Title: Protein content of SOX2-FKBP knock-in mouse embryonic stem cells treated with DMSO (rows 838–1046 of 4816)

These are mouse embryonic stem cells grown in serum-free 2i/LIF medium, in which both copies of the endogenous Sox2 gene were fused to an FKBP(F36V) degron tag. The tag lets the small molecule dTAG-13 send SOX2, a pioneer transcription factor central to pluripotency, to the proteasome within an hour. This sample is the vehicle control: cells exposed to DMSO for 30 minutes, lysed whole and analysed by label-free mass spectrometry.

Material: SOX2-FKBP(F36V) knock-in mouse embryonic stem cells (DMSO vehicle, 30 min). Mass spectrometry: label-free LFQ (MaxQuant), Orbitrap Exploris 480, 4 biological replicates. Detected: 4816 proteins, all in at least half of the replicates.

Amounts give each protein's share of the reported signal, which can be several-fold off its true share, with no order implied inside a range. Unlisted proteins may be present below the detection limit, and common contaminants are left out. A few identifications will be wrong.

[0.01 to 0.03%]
Acin1 Apoptotic chromatin condensation inducer in the nucleus
Actr2 Actin-related protein 2
Actr3 Actin-related protein 3
Acy1 Aminoacylase-1
Adsl Adenylosuccinate lyase
Adss2 Adenylosuccinate synthetase isozyme 2
Aimp1 Aminoacyl tRNA synthase complex-interacting multifunctional protein 1
Aimp2 Aminoacyl tRNA synthase complex-interacting multifunctional protein 2
Aldh7a1 Alpha-aminoadipic semialdehyde dehydrogenase
Anxa4 Annexin A4
Ap2b1 AP-2 complex subunit beta
Api5 Apoptosis inhibitor 5
Arcn1 Coatomer subunit delta
Arpc3 Actin-related protein 2/3 complex subunit 3
Atp5mj ATP synthase F(0) complex subunit j, mitochondrial
Atp6v1b2 V-type proton ATPase subunit B, brain isoform
Atxn2l Ataxin-2-like protein
Banf1 Barrier-to-autointegration factor
Bcas2 Pre-mRNA-splicing factor SPF27
Blmh Bleomycin hydrolase
Bop1 Ribosome biogenesis protein BOP1
Bpnt1 3'(2'),5'-bisphosphate nucleotidase 1
Brd4 Bromodomain-containing protein 4
Casp3 Caspase-3
Cbr3 Carbonyl reductase [NADPH] 3
Cbx1 Chromobox protein homolog 1
Ccnb1 G2/mitotic-specific cyclin-B1
Cdc5l Cell division cycle 5-like protein
Cdk11b Cyclin-dependent kinase 11B
Chchd3 MICOS complex subunit Mic19
Ciapin1 Anamorsin
Ckap4 Cytoskeleton-associated protein 4
Cmpk1 UMP-CMP kinase
Cnot1 CCR4-NOT transcription complex subunit 1
Copb2 Coatomer subunit beta'
Copg1 Coatomer subunit gamma-1
Cops2 COP9 signalosome complex subunit 2
Cops4 COP9 signalosome complex subunit 4
Cops6 COP9 signalosome complex subunit 6
Coq6 Ubiquinone biosynthesis monooxygenase COQ6, mitochondrial
Coro1b Coronin-1B
Crnkl1 Crooked neck-like protein 1
Csde1 Cold shock domain-containing protein E1
Csnk2a2 Casein kinase II subunit alpha'
Csrp2 Cysteine and glycine-rich protein 2
Ctps1 CTP synthase 1
Ctsb Cathepsin B
Cttn Src substrate cortactin
Cyrib CYFIP-related Rac1 interactor B
Ddx1 ATP-dependent RNA helicase DDX1
Ddx27 Probable ATP-dependent RNA helicase DDX27
Dek Protein DEK
Dync1li1 Cytoplasmic dynein 1 light intermediate chain 1
Ebna1bp2 Probable rRNA-processing protein EBP2
Echs1 Enoyl-CoA hydratase, mitochondrial
Eed Polycomb protein EED
Eef1e1 Eukaryotic translation elongation factor 1 epsilon-1
Ehd1 EH domain-containing protein 1
Eif1b/Eif1 Eukaryotic translation initiation factor 1b
Eif4a2 Eukaryotic initiation factor 4A-II
Eif4g2 Eukaryotic translation initiation factor 4 gamma 2
Eif5 Eukaryotic translation initiation factor 5
Ell RNA polymerase II elongation factor ELL
Elp3 Elongator complex protein 3
Emc8 ER membrane protein complex subunit 8
Emsy BRCA2-interacting transcriptional repressor EMSY
Fam50a Protein FAM50A
Gabarapl2 Gamma-aminobutyric acid receptor-associated protein-like 2
Gar1 H/ACA ribonucleoprotein complex subunit 1
Gcat 2-amino-3-ketobutyrate coenzyme A ligase, mitochondrial
Gcn1 Stalled ribosome sensor GCN1
Glg1 Golgi apparatus protein 1
Gpx4 Phospholipid hydroperoxide glutathione peroxidase GPX4
Grn Progranulin
Gstm1 Glutathione S-transferase Mu 1
Gstp1 Glutathione S-transferase P 1
Hdac2 Histone deacetylase 2
Hmgcs1 Hydroxymethylglutaryl-CoA synthase, cytoplasmic
Hnrnpdl Heterogeneous nuclear ribonucleoprotein D-like
Hspa14 Heat shock 70 kDa protein 14
Hspbap1 HSPB1-associated protein 1
Impa2 Inositol monophosphatase 2
Kdm6b Lysine-specific demethylase 6B
Khdrbs1 KH domain-containing, RNA-binding, signal transduction-associated protein 1
Kif14 Kinesin-like protein KIF14
Kif5b Kinesin-1 heavy chain
Kpna4 Importin subunit alpha-3
Lamc1 Laminin subunit gamma-1
Las1l Ribosomal biogenesis protein LAS1L
Lsm4 U6 snRNA-associated Sm-like protein LSm4
Luc7l3 Luc7-like protein 3
Lypla1 Acyl-protein thioesterase 1
Map2k1 Dual specificity mitogen-activated protein kinase kinase 1
Mov10 Putative helicase MOV-10
Mrto4 mRNA turnover protein 4 homolog
Mydgf Myeloid-derived growth factor
Myl1/Myl3 Myosin light chain 1/3, skeletal muscle isoform
Myo6 Unconventional myosin-VI
Ndufv1 NADH dehydrogenase [ubiquinone] flavoprotein 1, mitochondrial
Nedd8 Ubiquitin-like protein NEDD8
Nes Nestin
Nhp2 H/ACA ribonucleoprotein complex subunit 2
Nipsnap1 Protein NipSnap homolog 1
Nob1 RNA-binding protein NOB1
Nol9 Polynucleotide 5'-hydroxyl-kinase NOL9
Nop16 Nucleolar protein 16
Nufip2 FMR1-interacting protein NUFIP2
Nup160 Nuclear pore complex protein Nup160
Nup62 Nuclear pore glycoprotein p62
Pak2 Serine/threonine-protein kinase PAK 2
Pald1 Paladin
Pcnp PEST proteolytic signal-containing nuclear protein
Pdap1 28 kDa heat- and acid-stable phosphoprotein
Pdcd5 Programmed cell death protein 5
Pdxk Pyridoxal kinase
Pelo Protein pelota homolog
Pfkl ATP-dependent 6-phosphofructokinase, liver type
Phf5a PHD finger-like domain-containing protein 5A
Pin1 Peptidyl-prolyl cis-trans isomerase NIMA-interacting 1
Plaa Phospholipase A-2-activating protein
Pnn Pinin
Pnp Purine nucleoside phosphorylase
Polr2h DNA-directed RNA polymerases I, II, and III subunit RPABC3
Prdx6 Peroxiredoxin-6
Prmt5 Protein arginine N-methyltransferase 5
Prpf4 U4/U6 small nuclear ribonucleoprotein Prp4
Psap Prosaposin
Psme1 Proteasome activator complex subunit 1
Psme2 Proteasome activator complex subunit 2
Psph Phosphoserine phosphatase
Puf60 Poly(U)-binding-splicing factor PUF60
Pum3 Pumilio homolog 3
Pym1 Partner of Y14 and mago
Rab10 Ras-related protein Rab-10
Rab14 Ras-related protein Rab-14
Rad51 DNA repair protein RAD51 homolog 1
Raver1 Ribonucleoprotein PTB-binding 1
Rbm17 Splicing factor 45
Rbm19 Probable RNA-binding protein 19
Rbpms2 RNA-binding protein with multiple splicing 2
Rcn1 Reticulocalbin-1
Rdh11 Retinol dehydrogenase 11
Renbp N-acylglucosamine 2-epimerase
Rif1 Telomere-associated protein RIF1
Rnps1 RNA-binding protein with serine-rich domain 1
Rpa1 Replication protein A 70 kDa DNA-binding subunit
Rpl10l Large ribosomal subunit protein uL16-like
Rrbp1 Ribosome-binding protein 1
Rrp1 Ribosomal RNA processing protein 1 homolog A
Rrp12 RRP12-like protein
Rrp9 U3 small nucleolar RNA-interacting protein 2
Rrs1 Ribosome biogenesis regulatory protein homolog
RTRAF RNA transcription, translation and transport factor protein
S100a11 Protein S100-A11
Scpep1 Retinoid-inducible serine carboxypeptidase
Sdhb Succinate dehydrogenase [ubiquinone] iron-sulfur subunit, mitochondrial
Septin9 Septin-9
Sf3b5 Splicing factor 3B subunit 5
Sf3b6 Splicing factor 3B subunit 6
Sgpl1 Sphingosine-1-phosphate lyase 1
Sin3a Paired amphipathic helix protein Sin3a
Slc16a1 Monocarboxylate transporter 1
Slc7a5 Large neutral amino acids transporter small subunit 1
Smc1a Structural maintenance of chromosomes protein 1A
Smc3 Structural maintenance of chromosomes protein 3
Smu1 WD40 repeat-containing protein SMU1
Smyd5 Protein-lysine N-trimethyltransferase SMYD5
Snrnp200 U5 small nuclear ribonucleoprotein 200 kDa helicase
Snrpb2 U2 small nuclear ribonucleoprotein B''
Snrpc U1 small nuclear ribonucleoprotein C
Snx2 Sorting nexin-2
Snx5 Sorting nexin-5
Srm Spermidine synthase
Srp68 Signal recognition particle subunit SRP68
Srrm2 Serine/arginine repetitive matrix protein 2
Ssrp1 FACT complex subunit SSRP1
Stoml2 Stomatin-like protein 2, mitochondrial
Supt5h Transcription elongation factor SPT5
Tbca Tubulin-specific chaperone A
Tbcb Tubulin-folding cofactor B
Tigar Fructose-2,6-bisphosphatase TIGAR
Timm44 Mitochondrial import inner membrane translocase subunit TIM44
Tle3 Transducin-like enhancer protein 3
Tln1 Talin-1
Tmed10 Transmembrane emp24 domain-containing protein 10
Tmed2 Transmembrane emp24 domain-containing protein 2
Tmpo Lamina-associated polypeptide 2, isoforms alpha/zeta
Trim25 E3 ubiquitin/ISG15 ligase TRIM25
Ttc39b Tetratricopeptide repeat protein 39B
Tuba4a Tubulin alpha-4A chain
Tubb3 Tubulin beta-3 chain
Txnl1 Thioredoxin-like protein 1
Txnrd1 Thioredoxin reductase 1, cytoplasmic
Tyms Thymidylate synthase
U2af2 Splicing factor U2AF 65 kDa subunit
Ubap2l Ubiquitin-associated protein 2-like
Ubxn1 UBX domain-containing protein 1
Uchl5 Ubiquitin carboxyl-terminal hydrolase isozyme L5
Uso1 General vesicular transport factor p115
Vapb Vesicle-associated membrane protein-associated protein B
Vbp1 Prefoldin subunit 3
Vrk1 Serine/threonine-protein kinase VRK1
Wdr12 Ribosome biogenesis protein WDR12
Wdr77 Methylosome protein WDR77
Xpo5 Exportin-5
Ybx3 Y-box-binding protein 3
Ythdf2 YTH domain-containing family protein 2
Zc3h15 Zinc finger CCCH domain-containing protein 15
Znf207 BUB3-interacting and GLEBS motif-containing protein ZNF207